**Low affinity immunoglobulin gamma Fc region receptor III-B (FCGR3B), Homo sapiens [O75015]**

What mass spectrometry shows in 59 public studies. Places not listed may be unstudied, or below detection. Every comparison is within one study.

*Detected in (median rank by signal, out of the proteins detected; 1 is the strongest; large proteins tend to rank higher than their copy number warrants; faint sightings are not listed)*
• urine | no. 250 of 2000 (7 studies, 130 to 1400)
• blood neutrophils | no. 400 of 4000 (6 studies, 110 to 1400)
• neutrophils | no. 360 of 2800 (4 studies, 320 to 400)
• gingival crevicular fluid | no. 240 of 880 (1 study)
• surgical drain fluid | no. 380 of 1700 (1 study)
• bronchoalveolar lavage fluid (Homo sapiens with Severe acute respiratory syndrome coronavirus 2) | no. 300 of 720 (1 study)
• gingival crevicular fluid (Homo sapiens with microbial community) | no. 570 of 2500 (1 study)
• bronchoalveolar lavage fluid | no. 510 of 1400 (2 studies, 490 to 530)
• saliva | no. 390 of 810 (4 studies, 300 to 580)
• blood plasma | no. 360 of 650 (10 studies, middle half 250 to 440)
• leukocytes | no. 420 of 880 (1 study)
• blood serum | no. 340 of 520 (3 studies, 190 to 350)
• cerebral thrombus | no. 370 of 530 (1 study)
• white blood cells | no. 990 of 2100 (2 studies, 150 to 1800)
• cerebrospinal fluid | no. 680 of 1000 (1 study)
• metastatic pancreatic ductal adenocarcinoma tumor | no. 2600 of 7000 (1 study)
• peripheral blood leukemia cells | no. 3400 of 5500 (1 study)
• thoracic aorta | no. 4500 of 6800 (1 study)

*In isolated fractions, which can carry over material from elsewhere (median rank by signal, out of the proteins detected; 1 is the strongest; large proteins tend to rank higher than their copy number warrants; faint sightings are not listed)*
• neutrophils, neutrophil extracellular traps | no. 49 of 640 (1 study)
• blood plasma, depleted of abundant proteins | no. 200 of 1300 (4 studies, 59 to 420)
• blood serum, depleted of abundant proteins | no. 210 of 740 (3 studies, 47 to 220)
• ascites, extracellular vesicles | no. 550 of 2900 (1 study)

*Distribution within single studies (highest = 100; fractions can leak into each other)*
• stromal vascular fraction 100

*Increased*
• serum extracellular vesicles from healthy adult volunteers in a TB risk study | activated TB vs controls | 2x (n=16)
• serum extracellular vesicles from healthy adult volunteers in a TB risk study | prevalent TB vs controls | 1.7x (n=16)
• extracellular vesicles isolated from human serum | prevalent tuberculosis vs controls | 1.7x (n=16)
• extracellular vesicles isolated from human serum | tuberculosis at diagnosis vs controls | 2x (n=16)
• sonicate fluid from arthroplasty components removed at revision surgery from people | periprosthetic joint infection vs non-infectious arthroplasty failure | 6.3x (n=24)

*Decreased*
• circulating extracellular vesicles from blood plasma of preterm neonates vs circulating extracellular vesicles from blood plasma of term neonates | preterm vs term birth, on day 1 of life | 3.6x (n=5)
• urine of adult people | CKD stage 3 vs healthy controls | 4.7x (n=6)
• urine of adult people | CKD stage 5 vs healthy controls | 26x (n=6)
• urine of adult people | CKD stage 5 vs CKD stage 1 | 14x (n=9)

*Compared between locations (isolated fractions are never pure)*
• Homo sapiens blood plasma | extracellular vesicles vs neat plasma | 2.9x higher (n=2, technical repeats)
• Homo sapiens CD4+ T cells | membrane/organelle fraction vs cytosol, resting cells | 8.8x higher (n=3)
• Homo sapiens | low-density vs normal-density neutrophils, both from G-CSF-treated donors | 10x lower (n=6)
• Homo sapiens | low-density vs normal-density neutrophils, both after surgery | 20x lower (n=4)